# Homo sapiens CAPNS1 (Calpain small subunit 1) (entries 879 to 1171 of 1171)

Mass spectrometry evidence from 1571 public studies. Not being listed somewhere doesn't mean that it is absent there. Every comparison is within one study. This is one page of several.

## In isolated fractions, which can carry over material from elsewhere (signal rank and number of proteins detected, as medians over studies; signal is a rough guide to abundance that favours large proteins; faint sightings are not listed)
A549 cells, late endosomes (Homo sapiens with Influenza A virus) [rank 410 of 7200 (1 study)]
MCF10A cells, extracellular vesicles [rank 180 of 1300 (2 studies)]
salivary pellicle, pellicle [rank 110 of 450 (1 study)]
caudate nucleus, extracellular vesicles [rank 150 of 840 (1 study)]
vascular smooth muscle cells, extracellular vesicles [rank 320 of 3900 (1 study)]
P493-6 cells, membranes [rank 280 of 2700 (1 study)]
prefrontal cortex, extracellular vesicles [rank 170 of 820 (1 study)]
SK-OV-3 cells, extracellular vesicles [rank 200 of 1200 (1 study)]
blood plasma, extracellular vesicles [rank 250 of 1700 (4 studies, 220 to 490)]
pancreatic cancer cell lines, culture medium [rank 250 of 1800 (1 study)]
salivary pellicle, 3-min pellicle [rank 130 of 470 (1 study)]
MDA-MB-231 cells, extracellular vesicles [rank 250 of 1600 (2 studies, 170 to 340)]
A549 cells, early endosomes (Homo sapiens with Influenza A virus) [rank 540 of 7400 (1 study)]
LS1034 cells, culture medium [rank 480 of 5700 (1 study)]
HCT116 cells, membranes [rank 410 of 3800 (1 study)]
fibroblasts, mitochondria-enriched membranes [rank 380 of 3100 (1 study)]
MDA-MB-231 cells, sheddome supernatant [rank 320 of 2100 (1 study)]
C91/PL cells, virions (Homo sapiens with Human T-lymphotropic virus 1) [rank 330 of 2100 (1 study)]
ascites, extracellular vesicles [rank 350 of 2400 (2 studies, 320 to 380)]
ARPE-19 cells, extracellular vesicles [rank 300 of 1700 (1 study)]
trophectoderm stem cells, extracellular vesicles [rank 350 of 2300 (1 study)]
blood, depleted of abundant proteins [rank 200 of 710 (1 study)]
16HBE14o- cells, microvesicles [rank 460 of 3800 (1 study)]
platelets, secretome [rank 330 of 1900 (1 study)]
MIA PaCa-2 cells, membranes [rank 360 of 2300 (1 study)]
red blood cells, membranes [rank 250 of 1100 (1 study)]
hippocampus, extracellular vesicles [rank 220 of 870 (1 study)]
ASC52telo cells, extracellular vesicles [rank 470 of 3700 (1 study)]
N/TERT keratinocytes, cell surface [rank 420 of 2800 (1 study)]
skin, cellular extract [rank 300 of 1500 (1 study)]
platelets, extracellular vesicles [rank 220 of 810 (1 study)]
virions (Human betaherpesvirus 5 with Homo sapiens) [rank 380 of 2300 (2 studies, 300 to 450)]
IMR-90 cells, soluble fraction [rank 670 of 7100 (1 study)]
seminal plasma, extracellular vesicles [rank 380 of 2200 (1 study)]
pancreatic cancer cell lines, nucleus [rank 430 of 2800 (1 study)]
HEK293F cells, cytosol [rank 450 of 2900 (1 study)]
brain microvascular endothelial cells, extracellular vesicles [rank 460 of 2900 (1 study)]
HCT116 cells, cytoplasm [rank 470 of 3000 (2 studies, 280 to 660)]
nasal epithelial cells, mucus [rank 550 of 4000 (1 study)]
dental pulp stem cells, culture medium [rank 420 of 2300 (1 study)]
16HBE14o- cells, microvesicles (Homo sapiens with Mycobacteroides abscessus) [rank 590 of 4500 (1 study)]
umbilical vein endothelial cells, mitochondria [rank 470 of 2900 (1 study)]
bronchial epithelial cells, mucus [rank 560 of 4000 (1 study)]
HBEC34-KT cells, culture medium [rank 630 of 5000 (1 study)]
mesenchymal stromal cells, extracellular vesicles [rank 420 of 2200 (1 study)]
aorta, whole extract [rank 400 of 2000 (1 study)]
PANC-1 cells, culture medium [rank 480 of 2800 (1 study)]
iPSC-derived cardiac fibroblast matrix, decellularized extracellular matrix [rank 700 of 5700 (1 study)]
HUVEC, culture medium [rank 520 of 3100 (1 study)]
HUVEC, extracellular matrix deposit [rank 390 of 1700 (1 study)]
HEK293F cells, cytoplasm [rank 720 of 5700 (1 study)]
appendix, lysosome-enriched fraction [rank 450 of 2100 (1 study)]
MDA-MB-231 cells, culture medium [rank 360 of 1400 (2 studies, 200 to 520)]
HIPEC cells, extracellular vesicles [rank 480 of 2200 (1 study)]
PANC-1 cells, extracellular vesicles [rank 510 of 2500 (1 study)]
engineered vascular tissue, ECM-enriched extract (guanidine) [rank 900 of 7800 (1 study)]
HEK293 cells, cytosol [rank 480 of 2200 (2 studies, 240 to 720)]
MIA PaCa-2 cells, culture medium [rank 530 of 2600 (2 studies, 450 to 610)]
iPSC-derived cardiomyocytes, culture medium [rank 410 of 1500 (1 study)]
glioblastoma cells, culture medium [rank 510 of 2400 (1 study)]
MDA-MB-231 cells, nucleus [rank 720 of 4600 (1 study)]
U2OS cells, mitochondria-enriched membranes [rank 670 of 3900 (1 study)]
HIPEC cells, extracellular vesicles (Homo sapiens with Human betaherpesvirus 5) [rank 520 of 2300 (1 study)]
retina, RIPA buffer extract [rank 740 of 4600 (1 study)]
cerebral cortex, microvessels [rank 850 of 6100 (1 study)]
adipocytes, culture medium [rank 450 of 1600 (1 study)]
SiHa cells, cytoplasm [rank 560 of 2200 (1 study)]
glomerulus, cellular fraction [rank 580 of 2300 (1 study)]
urine, extracellular vesicles [rank 570 of 2200 (2 studies, 360 to 790)]
BLaER1 cells, chromatin [rank 880 of 4800 (1 study)]
MRC-5 cells, membranes [rank 680 of 2800 (1 study)]
pancreatic ductal adenocarcinoma cells, secretome [rank 730 of 3100 (1 study)]
T128 cells, cell surface [rank 690 of 2800 (1 study)]
HNSCC cell lines, culture medium [rank 720 of 3000 (1 study)]
H1299 cells, nuclear inclusions [rank 770 of 3300 (1 study)]
myoblasts, membranes [rank 740 of 3000 (1 study)]
BxPC-3 cells, culture medium [rank 700 of 2600 (1 study)]
Jurkat cells, extracellular vesicles [rank 930 of 4600 (1 study)]
HCT116 cells, nucleus [rank 890 of 4100 (2 studies, 660 to 1100)]
BEAS-2B cells, nucleus [rank 870 of 3600 (1 study)]
U2OS cells, mitochondrial membranes [rank 890 of 3600 (1 study)]
PC-3 cells, extracellular vesicles [rank 900 of 3600 (1 study)]
iPSC-derived astrocytes, extracellular vesicles [rank 920 of 3600 (1 study)]
hippocampus, lysis buffer extract [rank 1000 of 4300 (1 study)]
KE-37 cells, centrosomes [rank 860 of 3000 (1 study)]
MOLM-14 cells, extracellular vesicles [rank 840 of 2800 (1 study)]
U2OS cells, microtubule-enriched residue [rank 850 of 2800 (1 study)]
iPSC-derived astrocytes, extracellular vesicles (Homo sapiens with JC polyomavirus) [rank 1000 of 3600 (1 study)]
liver, low-speed pellet [rank 1000 of 3600 (1 study)]
MDA-MB-231 cells, membranes [rank 1200 of 4300 (1 study)]
HEK293 cells, soluble fraction [rank 1200 of 4300 (1 study)]
neuroblastoma xenograft, plasma membrane [rank 1200 of 4300 (1 study)]
SW480 cells, culture medium [rank 1300 of 5100 (1 study)]
LAPC-4 cells, extracellular vesicles [rank 1500 of 5600 (1 study)]
spinal cord, synaptoneurosomes [rank 1600 of 5500 (1 study)]
metastatic melanoma tissue, extracellular vesicles [rank 1700 of 6000 (1 study)]

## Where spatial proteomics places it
cytosol [U2OS cells, Flp-In 293 cells, HFFF2 cells, HEK293 cells, SGBS adipocytes, SGBS preadipocytes, THP-1 cells, HaCaT cells, iPSC-CMs, CFBE41o- cells, A549 cells]
cytoplasm [MRC-5 cells, fibroblasts, liver]

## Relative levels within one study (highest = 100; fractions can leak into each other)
pleura cancer cell lines 100, thyroid cancer cells 87, kidney cancer cell lines 76, breast cancer cell lines 54, down to bone cancer cell lines 30
HBMEC/ciB cells plasma membrane 100, HBMEC/ciB cells crude membranes 96, hCMEC/D3 cells crude membranes 51, hCMEC/D3 cells plasma membrane 47
HCC1954 cells 100, HCC70 cells 94, SK-BR-3 cells 83, HCC1937 cells 82, down to LCC2 cells 46
BT-20 cells 100, HCC38 cells 82, HCC1143 cells 82, MDA-MB-157 cells 69, down to CAL-51 cells 54
neural progenitor cells 100, induced pluripotent stem cells 61, cortical neurons 48
hepatic stellate cells 100, liver sinusoidal endothelial cells 92, Kupffer cells 28, hepatocytes 23
foreskin fibroblasts 100, embryoid bodies 23, induced pluripotent stem cells 23
RKO cells 100, HT-29 cells 60, induced pluripotent stem cells 31
foreskin fibroblasts 100, embryoid bodies 42, embryonic stem cells 34
foreskin fibroblasts 100, embryoid bodies 77, embryonic stem cells 42
SET-2 cells 100, OCI-AML2 cells 88, ME-1 cells 65, KG-1a cells 63, down to HL-60 cells 22
RPMI-7951 cells 100, A375 cells 80, SK-MEL-1 cells 74, G-361 cells 68, down to SK-MEL-3 cells 41
TALL-104 cells 100, MHH-CALL-3 cells 52, COG-LL-402h cells 51, CCRF-HSB-2 cells 51, down to HPB-ALL cells 22
TT cells 100, SU.86.86 cells 93, COR-L24 cells 30, KYSE-270 cells 24
AsPC-1 cells 100, Hs 766T cells 81, PL45 cells 69, MIA PaCa-2 cells 39
foreskin fibroblasts 100, embryonic stem cells 16, 2102Ep cells 14
HUVEC 100, iPSC-derived endothelial cells 55, induced pluripotent stem cells 10
fractions of trophectoderm stem cells: whole 100, extracellular vesicles 80, nanovesicles 11
CAL-33 cells 100, SK-N-AS cells 80, Jurkat cells 29, HEK293T cells 21
RPE1 cells 100, HCT116 cells 69, U2OS cells 64, HEK293T cells 18
SNU-387 cells 100, HLF cells 46, SNU-182 cells 45, HLE cells 40, down to Huh7 cells 13
SK-MEL-147 cells 100, A431 cells 97, NCI-H1975 cells 87, BLM cells 80, down to Jurkat cells 22
HPAC cells 100, MIA PaCa-2 cells 91, AsPC-1 cells 54, Panc 10.05 cells 53, down to SW1990 cells 47
A549 cells 100, GAMG cells 71, HepG2 cells 61, U2OS cells 56, down to HEK293 cells 9
SNU-387 cells 100, HLF cells 46, SNU-182 cells 46, HLE cells 41, down to Huh7 cells 13
NCI-H1975 cells culture medium 100, NCI-H1437 cells culture medium 76, NCI-H23 cells culture medium 48
PANC-1 cells 100, PANC-1 and stellate cell co-culture 84
PANC-1 cells 100, PANC-1 and stellate cell co-culture 90, pancreatic stellate cells 26
KURAMOCHI cells 100, JHOC-5 cells 64, SK-OV-3 cells 60, CaOV3 cells 40, down to A2780 cells 16
red blood cells 100, reticulocytes 54, bone marrow reticulocytes 19
gastric tumor stroma 100, gastric tumor tissue immune cells 65, gastric tumor tissue 44
MOLM-16 cells 100, K562 cells 64, NOMO-1 cells 43
fractions of MDA-MB-231 cells: large extracellular vesicles 100, blebbisomes 81, motile vesicles 75, small extracellular vesicles 34

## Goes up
human 22Rv1 prostate cancer cells; PeS-9 (4 µM, 48 h) vs DMSO vehicle: 1.8× (n=3)
human A549 cells with doxycycline-induced expression of a V5-tagged protein; interferon alpha (500 U/mL, 16 h) vs untreated, in eGFP-expressing cells: 2.4× (n=3)
human A549 lung adenocarcinoma cells; bleomycin (60 ug/mL, 72 h) vs DMSO control: 1.5× (n=5)
human A673 Ewing sarcoma cells with doxycycline-inducible EWSR1-FLI1 shRNA; doxycycline-induced EWSR1-FLI1 knockdown vs untreated: 1.6× (n=3)
extracellular vesicles isolated from human amniotic fluid; term vs second trimester gestation: 1.6× (n=6)
human ASC/TERT1 adipose-derived mesenchymal stem cells carrying an empty vector; osteogenic induction for 14 days vs growth medium (day 0), mock control cells: 1.5× (n=3)
human ASC/TERT1 adipose-derived mesenchymal stem cells carrying a control shRNA vector; osteogenic induction for 14 days vs growth medium (day 0), control shRNA cells: 1.6× (n=3)
chromatin fraction of human BLaER1 cells; 24 h after induction vs uninduced, both DMSO vehicle: 1.6× (n=3)
blood plasma fractions of elderly patients after depletion of abundant proteins; activated platelet-rich plasma vs platelet-poor plasma: 7.5× (n=32)
high-abundance-protein-depleted serum from adult humans; COVID-19 patients vs healthy controls: 1.6× (n=7)
human Calu-3 cells; SARS-CoV-2 infection (24 h) vs mock: 1.6× (n=3)
chronically stimulated human primary CD8+ T cells expanded in culture; TWS119 (7 µmol/L) vs DMSO: 2.4× (n=3)
10-week cortical organoids differentiated from human induced pluripotent stem cells vs human induced pluripotent stem cells (UCLiOO017-A-1 line); cortical organoids (IDMA medium) vs undifferentiated iPSCs: 2.1× (n=3)
10-week cortical organoids differentiated from human induced pluripotent stem cells vs human induced pluripotent stem cells (UCLiOO017-A-1 line); cortical organoids (BrainPhys medium) vs undifferentiated iPSCs: 2.5× (n=3)
embryoid bodies differentiated from human HS980 embryonic stem cells vs human HS980 embryonic stem cells; embryoid body differentiation vs undifferentiated stem cells: 1.8× (n=3)
microdissected parenchymal regions of pancreas from pancreatic ductal adenocarcinoma patients; neoplastic parenchyma vs histologically healthy acinar parenchyma: 1.8× (n=9)
crude chromatin fraction of human HEK293 cells; heat shock vs control: 3.7× (n=3)
crude chromatin fraction of human HEK293 cells; heat shock followed by recovery vs control: 4.6× (n=3)
mitochondria isolated from human HEK293 cells; MG132 vs untreated, in wild type: 1.6× (n=3)
human HEK293 cells; ATP5F1B knockout vs wild type: 1.6× (n=3)
human HEK293T cells; MG132 vs DMSO in cysteine-free medium: 1.8× (n=4)
human induced pluripotent stem cells undergoing hepatogenic differentiation; day 12 of hepatogenic differentiation vs day 0 undifferentiated: 2.5× (n=4)
human induced pluripotent stem cells undergoing hepatogenic differentiation; day 12 of HC3X differentiation vs day 0 undifferentiated: 2.2× (n=4)
human induced pluripotent stem cells undergoing hepatogenic differentiation; day 20 of HC3X differentiation vs day 0 undifferentiated: 2.6× (n=4)
human HT-1080 cells; PSTK knockout vs wild type: 1.5× (n=5)
human HT-1080 cells; PSTK knockout vs wild type, both treated with BSO: 1.5× (n=5)
NP-40-insoluble fraction of human IMR90 lung fibroblasts; replicative senescent vs proliferative: 1.5× (n=4)
proliferative early-passage human IMR90 lung fibroblasts; Inflachromene (5 days) vs untreated: 1.7× (n=3)
induced hepatocytes differentiated from human iPSCs in culture vs human induced pluripotent stem cells; induced hepatocytes vs iPSCs, both control: 1.5× (n=5)
human iPSC-derived cardiomyocytes; day 60 vs day 5 of maturation, cTnC D65A mutant: 3.8× (n=3)
human iPSC-derived endothelial cells vs human induced pluripotent stem cells; iPSC-derived endothelial cells (day 21) vs undifferentiated iPSCs: 5.1× (n=3)
human induced pluripotent stem cells differentiated into keratinocytes in culture; day 17 of differentiation vs day 0: 3.8× (n=5)
human Ff-I01 iPSCs differentiated into hepatocyte-like cells in 2D culture; day 21 of differentiation vs day 0 iPSCs: 1.7× (n=3)
human jejunal enteroids derived from adult stem cells; apical-out suspension culture vs Matrigel culture, both in differentiation medium for 6 days: 1.7× (n=4)
human K029A melanoma cells; chronic BRAF-inhibitor resistant vs parental, both DMSO-treated: 1.5× (n=3)
lysosomes isolated by Lyso-IP from human K562 CRISPRi cells (total lysosomal extract); ATP6V1E1 knockdown vs non-targeting control: 1.8× (n=3)
adjacent non-tumour kidney tissue from patients with chromophobe renal cell carcinoma; chromophobe renal cell carcinoma tumour vs adjacent healthy kidney tissue: 2.3× (n=10)
human LNCaP prostate cancer cells grown as 3D organoids in matrix; bicalutamide-resistant vs parental: 1.6× (n=4)
human LNCaP cells grown in charcoal-stripped serum medium; 10 nM R1881 vs ethanol vehicle: 1.7× (n=3)
human LUHMES cells differentiated towards neurons in culture; day 15 of differentiation vs day 0, wild type: 2.2× (n=3)
membrane proteins from human lung adenocarcinoma cell lines; CL1-5 cell line vs CL1-0 cell line: 1.8× (n=3)
airway cells laser-microdissected from human lung tissue sections; fibrotic honeycomb airways vs non-fibrotic control airways: 1.6× (n=6)
human MCF7 breast cancer cells; long-term estrogen-deprived (LTED) cells in their own estrogen-free medium vs parental cells in normal medium: 1.6× (n=3)
human MDA-MB-231 breast cancer cells; palbociclib (7 days) vs DMSO, in serum-containing medium: 1.5× (n=2)
human MDA-MB-231 breast cancer cells; palbociclib (7 days) vs DMSO, serum-free medium for the last 24 h: 1.3× (n=3)
serum-free culture medium of human MDA-MB-231 breast cancer cells; palbociclib (7 days) vs DMSO: 2× (n=3)
human MDA-MB-231 breast cancer cells vs human MCF-10A breast epithelial cells; MDA-MB-231 triple-negative breast cancer cells vs non-tumorigenic MCF-10A cells: 1.7× (n=9)
WHO grade I meningioma tumour tissue from patients; formalin-fixed paraffin-embedded vs fresh frozen preservation: 2.3× (n=8)
human MO3.13 oligodendroglial cell line; PMA vs untreated: 1.7× (n=3)
formalin-fixed paraffin-embedded pancreas tissue from people; pancreatic ductal adenocarcinoma vs normal: 1.8× (n=9)
pancreatic cells differentiated in vitro from human embryonic stem cell line HUES8; day 59 duct-like organoids vs day 13 pancreatic progenitors: 1.4× (n=3)
human PC3 prostate cancer cells vs human RWPE-1 benign prostate epithelial cells; PC3 prostate cancer cells vs benign RWPE-1 cells, both in MEM: 1.6× (n=3)
human RC-K8 lymphoma cell clones; ZNF217 knockout vs wild type: 1.6× (n=4)
human RD-ES Ewing sarcoma cells with doxycycline-inducible EWSR1-FLI1 shRNA; doxycycline-induced EWSR1-FLI1 knockdown vs untreated: 1.6× (n=3)
human ReNcell neural stem cells differentiated into neurons; day 8 vs day 0 of neuronal induction, 2D culture: 1.4× (n=2)
human ReNcell neural stem cells differentiated into neurons; day 18 vs day 0 of neuronal induction, 2D culture: 1.5× (n=2)
human induced pluripotent stem cell-derived retinal pigment epithelium monolayers; 48 h after enzymatic dissociation vs undissociated monolayer: 1.6× (n=3)
human SH-SY5Y neuroblastoma cells; FT671 vs DMSO, undifferentiated: 1.8× (n=3)
human SW1222 colorectal cancer cells; hypoxia vs normoxia, both at pH 6.4: 1.6× (n=3)
human naive pluripotent stem cells differentiated in 2D culture toward trophectoderm; 2% DMSO vs N2B27 medium without DMSO: 1.6×
laser-microdissected formalin-fixed post-mortem human brain tissue; MS chronic inactive lesion vs control white matter: 3.2× (n=3)

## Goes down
human 22Rv1 prostate cancer cells vs human RWPE-1 benign prostate epithelial cells; 22Rv1 prostate cancer cells vs benign RWPE-1 cells, both in MEM: 3.3× (n=3)
human A1847 ovarian cancer cells; thalidomide-degrader-resistant vs parental: 1.5× (n=4)
primary B cells isolated from human peripheral blood and cultured; EBV infection (2 days) vs uninfected: 1.6× (n=3)
primary B cells isolated from human peripheral blood and cultured; EBV infection (4 days) vs uninfected: 2× (n=3)
primary B cells isolated from human peripheral blood and cultured; EBV infection (7 days) vs uninfected: 1.8× (n=3)
primary B cells isolated from human peripheral blood and cultured; EBV infection (14 days) vs uninfected: 1.5× (n=3)
primary B cells isolated from human peripheral blood and cultured; EBV infection (28 days) vs uninfected: 1.6× (n=3)
human bone marrow-derived mesenchymal stromal cells expanded in culture; adipogenic differentiation (14 days) vs undifferentiated: 2.2× (n=5)
human bone marrow reticulocytes vs human circulating reticulocytes isolated from peripheral blood; bone marrow (immature) reticulocytes vs circulating reticulocytes: 2.8× (n=4)
primary human brain microvascular endothelial cells; paraquat (100 µM, 24 h) vs untreated: 1.7× (n=3)
human C3A hepatocellular carcinoma cells; 3D culture vs 2D culture: 1.7× (n=3)
conditioned basal media from primary human coronary artery smooth muscle cells; wild-type anastellin (30 µM, 24 h) vs untreated: 1.8× (n=3)
conditioned basal media from primary human coronary artery smooth muscle cells; L37AY40A mutant anastellin (30 µM, 24 h) vs untreated: 1.5× (n=3)
cortical neurons differentiated from human induced pluripotent stem cells vs neural progenitor cells differentiated from human induced pluripotent stem cells; neurons vs neural progenitor cells: 2× (n=6)
human neural stem cells differentiated in culture for 14 days vs human neural stem cells in culture; 14 days of differentiation (PBS) vs undifferentiated: 1.8× (n=3)
human neocortex-derived neuroepithelial stem cell cultures; 30 days of differentiation vs undifferentiated stem cells: 1.6× (n=3)
human neocortex-derived neuroepithelial stem cell cultures; 60 days of differentiation vs undifferentiated stem cells: 1.6× (n=3)
laser-microdissected epithelial cells from human fallopian tube lesions and high-grade serous carcinoma; invasive carcinoma vs FOXJ1-negative epithelium: 2.1× (n=6)
human HAP1 cells; NAA30 knockout vs wild type: 3.9× (n=4)
human HAP1 cells; NAA35 knockout vs wild type: 5.6× (n=4)
human HAP1 cells; NAA38 knockout vs wild type: 3.8× (n=4)
human Hep3B hepatoma cells with endogenous PNPLA3 (HiBiT-tagged); PNPLA3-I148M vs wild-type PNPLA3: 1.3× (n=8)
human HFF-1 foreskin fibroblasts; HCMV infection (72 h) vs mock, in wild-type cells: 1.6× (n=4)
human HMC3 microglial cells; narciclasine (24 h) vs DMSO: 1.6× (n=3)
human HMC3 microglial cells; Torin2 (24 h) vs DMSO: 1.6× (n=3)
human induced pluripotent stem cells 201B7 vs human dermal fibroblasts HDF1388 in culture; iPSC 201B7 vs parental dermal fibroblasts: 6.4× (n=3)
infrarenal abdominal aorta tissue from human adults; aneurysm tissue without thrombus vs control aorta: 1.5× (n=5)
human Ff-I01 iPSCs differentiated into hepatocyte-like cells in 2D culture; day 7 of differentiation vs day 0 iPSCs: 1.3× (n=3)
immortalized human KM155C25 skeletal muscle satellite cells; differentiation day 3 (72 h) vs proliferating myoblasts (day -1): 1.4× (n=3)
immortalized human KM155C25 skeletal muscle satellite cells; differentiation day 4 (96 h) vs proliferating myoblasts (day -1): 1.4× (n=3)
human LNCaP prostate cancer cells vs human RWPE-1 benign prostate epithelial cells; LNCaP prostate cancer cells vs benign RWPE-1 cells, both in MEM: 3.4× (n=3)
lung tissue of non-small cell lung cancer patients; lung tumor vs normal tumor-adjacent tissue: 1.5× (n=25)
monocyte-derived myeloid cells from healthy human blood donors vs monocytes from healthy human blood donors; M1 macrophages vs monocytes: 2.1× (n=3)
monocyte-derived myeloid cells from healthy human blood donors; CAF-induced MDSC vs immature dendritic cells: 1.6× (n=3)
human PANC-1 pancreatic carcinoma cells; vvDD-IL2 vaccinia virus infection vs mock: 1.5× (n=4)
human PaTu-8902 pancreatic cancer cells; 5 uM brequinar (24 h) vs DMSO: 1.4× (n=3)
human PaTu-8902 pancreatic cancer cells; 500 nM brequinar (7 days) vs DMSO: 1.9× (n=3)
human PaTu-8902 pancreatic cancer cells; 5 uM brequinar (7 days) vs DMSO: 1.9× (n=3)
human PC-3 prostate cancer cells; long-term zinc treatment vs untreated: 1.6× (n=3)
in vitro differentiated human SGBS adipocytes; rosiglitazone vs DMSO (8 days): 1.5× (n=3)
decalcified lumbar vertebral cancellous bone from human cadavers; osteoblastic vs osteolytic prostate cancer bone metastasis: 1.4× (n=14)

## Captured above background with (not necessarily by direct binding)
GFP pull-downs from human cultured epithelial cells; TXNDC15-GFP pull-down vs control IP: 15× (n=2)
anti-FLAG pull-downs from human HCT116 cells; FLAG-KBP1 pull-down vs empty vector: 2× (n=7)
acyl-biotin exchange streptavidin pull-downs from human HEK293 cells; hydroxylamine-treated (S-palmitoylated protein enrichment) vs no hydroxylamine control: 5.9× (n=4)
antibody-guided proximity-labeling pull-downs from human HEK293T cells; anti-TOMM20 antibody vs control IgG: 4.4× (n=3)
anti-FLAG pull-downs from human HEK293T cells co-expressing PLD3 and FICD; PLD3-FLAG pull-down vs untagged PLD3 control: 7.1× (n=3)
Strep-Tactin pull-downs from human HEK293T cells; AKAP2 pull-down vs empty vector pull-down: quantified only in AKAP2 bait (n=3)
anti-FLAG pull-downs from mitochondria of human HEK293T cells; TOMM22-FLAG pull-down vs empty vector pull-down: 3.4× (n=4)
human L3.6pl pancreatic cancer cells; 3D spheroids (tumor-initiating cell enriched) vs 2D culture: 1.4× (n=2)
streptavidin pull-downs of newly synthesized extracellular matrix proteins from human NCI-H358 lung carcinoma cells grown in decellularized rat lung scaffolds; Ac4GalNAz-labelled pull-down vs vehicle (DMSO) pull-down: quantified only in scaffold Ac4GalNAz (n=3)
KMT2A-rearranged B-cell precursor acute lymphoblastic leukemia patient-derived xenograft cells isolated from spleens of NSG mice; surface biotinylation pull-down vs non-biotinylated control: quantified only in Biotinylated (n=11)
biotin-neutravidin enrichments of photo-crosslinked, clicked proteins from human SJSA-1 osteosarcoma cells; probe PP-2 vs parent compound without probe: 2.2× (n=4)

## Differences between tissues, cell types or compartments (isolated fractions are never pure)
Homo sapiens; embryonal carcinoma cells vs foreskin fibroblasts: 5.7× lower (n=3)
Homo sapiens A549 cells; late vs early endosomes, infected without amphotericin B: 1.7× higher (n=3)
Homo sapiens extracellular vesicles; adipocyte-fraction EVs vs stromal vascular fraction EVs: 5.3× lower (n=11)
Homo sapiens; primary adipocytes vs stromal vascular fraction: 1.5× lower (n=7)
guanidine-HCl extracts of thoracic aortic aneurysm tissue from patients; anion exchange late peak vs protein extract: 6.3× lower (n=4)
guanidine-HCl extracts of thoracic aortic aneurysm tissue from patients; heparin cation exchange peak vs protein extract: 9.6× lower (n=4)
archival FFPE triple-negative breast cancer tissue, laser-microdissected cellular neighborhoods; immune-enriched vs tumor-enriched cellular neighborhood: 1.8× higher (n=4)
FACS-sorted T cell populations from peripheral blood of healthy adult volunteers; MAIT cells vs non-MAIT CD8+ T cells: 1.9× higher (n=3)
Homo sapiens CD4+ T cells; nucleus vs cytosol, resting cells: 4.3× lower (n=3)
Homo sapiens CD4+ T cells; membrane/organelle fraction vs cytosol, resting cells: 3× lower (n=3)
Homo sapiens; CD8+ T cells vs B cells: 1.9× higher (n=4)
Homo sapiens cultured cells; nucleus vs cytoplasm in mock-infected cells: 8.3× lower (n=4)
conditioned medium of human DiFi colorectal cancer cells; supermeres vs extracellular vesicle pellet, 2D culture: 2.7× higher (n=3)
Homo sapiens; embryonic stem cells vs foreskin fibroblasts: 5.6× lower (n=3)
Homo sapiens; fibroblasts vs iPSCs: 4.4× higher (n=3)
Homo sapiens; foreskin fibroblasts vs H9 embryonic stem cells: 2.9× higher (n=3)
Homo sapiens; foreskin fibroblasts vs HS980 embryonic stem cells: 2.4× higher (n=3)
Homo sapiens foreskin fibroblasts; nuclear vs cytoplasmic fraction, mock-infected: 15× lower (n=3)
Homo sapiens; tumor cell regions vs cancer-associated fibroblast regions: 2.2× lower (n=3)
Homo sapiens plasma membrane; HBMEC/ciB vs hCMEC/D3 plasma membrane: 2.1× higher (n=3)
Homo sapiens; immortalized HCMEC/D3 cells vs primary HBMVEC: 1.6× lower (n=3)
Homo sapiens HEK293F cells; nuclear fraction vs cytoplasmic fraction: 8.3× lower (n=4)
Homo sapiens; hepatic stellate cells vs hepatocytes: 3.8× higher (n=3)
Homo sapiens; HepG2 cells vs PH5CH hepatocytes: 2.3× lower (n=3)
Homo sapiens; HT-29 cells vs iPSCs: 1.9× higher (n=3)
Homo sapiens; HUVECs vs iPSCs: 7.2× higher (n=3)
Homo sapiens; hiPS cells vs HEK293 cells, both carrying inducible KRAB-dCas9: 1.8× higher (n=3)
Homo sapiens iPSC-derived cortical neurons; neurites vs somata, wild-type ZNF804A: 2× higher (n=5)
Homo sapiens; KURAMOCHI vs OVSAHO cells: 3× higher (n=6)
Homo sapiens; KURAMOCHI vs NIHOVCAR3 cells: 2.3× higher (n=6)
Homo sapiens; KURAMOCHI vs CAOV3 cells: 2.1× higher (n=6)
sorted cells of the IDH1-mutant astrocytoma-derived line LGG275 after growth factor withdrawal; CD44-negative GLAST-negative oligodendrocyte-like cells vs CD44-positive GLAST-positive astrocyte-like cells: 1.5× lower (n=3)
Homo sapiens; liver sinusoidal endothelial cells vs hepatocytes: 3.5× higher (n=3)
Homo sapiens; low-density vs normal-density neutrophils, both from G-CSF-treated donors: 2.1× lower (n=6)
Homo sapiens; MCF-7 vs HEK293 cells: 1.9× higher (n=3)
extracellular vesicles from human MDA-MB-231 breast cancer cells; MoVes vs small EVs: 2.3× higher (n=3)
human neural stem cells; nucleus vs whole cell input: 5× lower (n=4)
Homo sapiens; hSYN1::dTomato+ neurons vs SOX2::EGFP+ progenitors at day 90: 1.3× lower (n=3)
Homo sapiens; PC3 vs 22RV1 cells, both vehicle controls in full medium: 1.8× higher (n=2)
Homo sapiens; RKO cells vs iPSCs: 3.2× higher (n=3)
Homo sapiens; fibroblast-like synoviocytes vs mesenchymal stromal cells: 1.7× higher (n=5)
Homo sapiens trophectoderm stem cells; extruded nanovesicles vs whole cell lysate: 11× lower (n=5)
laser-microdissected formalin-fixed post-mortem human brain tissue; white matter vs cortex in control brain: 1.6× higher (n=3)

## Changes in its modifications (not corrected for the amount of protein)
K179 ubiquitylation (GlyGly on lysine) (P04632): left atrial appendage tissue of patients undergoing cardiac valve surgery; atrial fibrillation vs sinus rhythm: 1.7× higher (n=3)
K244 acetylation (P04632): human HAP1 cells; HDAC3 knockout with catalytically inactive HDAC3 vs wild type: 1.8× lower (n=3)
S6 phosphorylation (P04632): human skin-derived mast cells cultured from skin; SCF (30 min) vs untreated: 2.2× higher (n=3)
S6 phosphorylation (P04632): human skin-derived mast cells cultured from foreskin tissue; SCF (30 min) vs untreated: 2.2× higher (n=3)
S70 phosphorylation (P04632): human cardiac myocytes (HCM) in culture; 10% serum (10 min) vs untreated: 1.8× lower (n=4)
Y87 tyrosine phosphorylation (P04632): human TMD8 B-cell lymphoma cells expressing analog-sensitive CSK-T266G; 3-IB-PP1 (120 min) vs DMSO: 1.6× lower (n=2)